Title: NAD kinase 2, mitochondrial (NADK2), Bos taurus

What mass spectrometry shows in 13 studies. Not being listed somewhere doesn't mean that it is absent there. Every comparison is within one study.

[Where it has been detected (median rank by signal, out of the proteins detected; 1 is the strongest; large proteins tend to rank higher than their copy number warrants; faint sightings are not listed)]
  embryo [no. 87 of 1700 (1 study)]
  4-6 cell embryo [no. 99 of 1600 (1 study)]
  8-12 cell embryo [no. 99 of 1600 (1 study)]
  blastocyst [no. 170 of 2200 (2 studies, 130 to 210)]
  oocytes [no. 110 of 700 (2 studies, 77 to 150)]
  submandibular gland [no. 900 of 3100 (1 study)]
  kidney [no. 1400 of 5200 (1 study)]
  sperm [no. 1100 of 2100 (2 studies, 1000 to 1200)]
  arcuate nucleus [no. 1600 of 4300 (1 study)]
  testis [no. 2000 of 4400 (1 study)]

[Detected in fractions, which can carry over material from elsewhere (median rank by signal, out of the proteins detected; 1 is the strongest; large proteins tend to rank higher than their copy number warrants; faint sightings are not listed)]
  heart, mitochondria [no. 870 of 3500 (1 study)]

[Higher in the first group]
  pregnancy month >7 vs month 1-2 — corpus luteum of German Fleckvieh dairy cows — 2.7-fold (n=8)